Caenorhabditis elegans acs-22 (Fatty Acid CoA Synthetase family)

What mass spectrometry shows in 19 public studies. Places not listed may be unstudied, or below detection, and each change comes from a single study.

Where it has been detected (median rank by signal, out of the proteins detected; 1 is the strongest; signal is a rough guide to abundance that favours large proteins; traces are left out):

• intestine [no. 370 of 2100 (1 study)]
• young adult [no. 1400 of 5200 (2 studies, 1100 to 1700)]
• whole animal [no. 1700 of 5500 (2 studies, 1500 to 1900)]
• dauer larva [no. 1400 of 3100 (1 study)]
• whole organism [no. 1900 of 4500 (5 studies, 1600 to 2400)]
• larva [no. 1700 of 3300 (1 study)]
• whole body [no. 2300 of 5100 (4 studies, 590 to 2800)]

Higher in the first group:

• insoluble fraction of lysate from non-synchronized hsp-17 deletion Caenorhabditis elegans heated at 37 °C; added Sip1 vs no added chaperone: 7.7× (n=4)

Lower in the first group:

• whole L1 larvae of Caenorhabditis elegans (wild type N2); UV-B (60 mJ/cm2, 6 h) vs mock treatment: 2× (n=5)
• whole L1 larvae of Caenorhabditis elegans lin-52(n771) mutants; UV-B (60 mJ/cm2, 6 h) vs mock treatment: 1.9× (n=5)
• insoluble protein aggregates from Caenorhabditis elegans; day 6 vs day 0, wild type: 1.8× (n=3)
• soluble fraction of lysate from non-synchronized hsp-17 deletion Caenorhabditis elegans heated at 37 °C; added Hsp17 vs no added chaperone: 2.1× (n=4)
• soluble fraction of lysate from non-synchronized hsp-17 deletion Caenorhabditis elegans heated at 37 °C; added Sip1 vs no added chaperone: 5.9× (n=4)
• whole adult C. elegans worms; day 5 vs day 1 of adulthood, wild type: 1.9× (n=4)
• whole adult Caenorhabditis elegans worms fed E. coli HT115; adult day 12 vs adult day 2, both control RNAi: 2.2× (n=5)

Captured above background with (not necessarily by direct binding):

• streptavidin pull-downs of biotinylated proteins from whole L4/young adult Caenorhabditis elegans MP3 strain; SUTU-7::TurboID pull-down vs SEC-61.B TurboID control: 4.6× (n=3)
• streptavidin pull-downs of biotinylated proteins from whole L4/young adult Caenorhabditis elegans MP3 strain; SUTU-7::TurboID pull-down in maco-1 mutant vs SEC-61.B TurboID control: 4× (n=3)

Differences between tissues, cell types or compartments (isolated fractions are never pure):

• Caenorhabditis elegans; gonad vs intestine, single-worm tissue: 96× lower (n=6)
• Caenorhabditis elegans; gonad vs intestine, tissue pooled from five worms: 710× lower (n=4)
• Caenorhabditis elegans; gonad vs intestine: quantified only in intestine (n=3)